**Dodecanol**

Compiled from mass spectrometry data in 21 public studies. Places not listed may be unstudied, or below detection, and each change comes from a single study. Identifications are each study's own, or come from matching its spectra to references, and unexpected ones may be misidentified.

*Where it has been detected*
blood plasma (Mus musculus): 3 studies
blood plasma (Homo sapiens): 2 studies
cerebrospinal fluid (Homo sapiens): 2 studies
blood serum (Homo sapiens): 2 studies
liver (Mus musculus): 2 studies
blood serum (Mus musculus): 2 studies
whole larvae (Centroptilum triangulifer): 1 study
cultured cells (Escherichia coli): 1 study
breast milk (Homo sapiens): 1 study
feces (Homo sapiens): 1 study
juvenile (Metacarcinus magister): 1 study
blood plasma (Mirounga angustirostris): 1 study
kidney (Mus musculus): 1 study
lung (Mus musculus): 1 study
blood serum (Mus musculus with Pseudomonas aeruginosa): 1 study
bone marrow-derived macrophages (Mus musculus): 1 study
heart (Mus musculus): 1 study
leaf (Panicum maximum): 1 study
heart (Rattus norvegicus): 1 study
liver (Rattus norvegicus): 1 study
blood serum (Rattus norvegicus): 1 study
esophageal epithelium (Rattus norvegicus): 1 study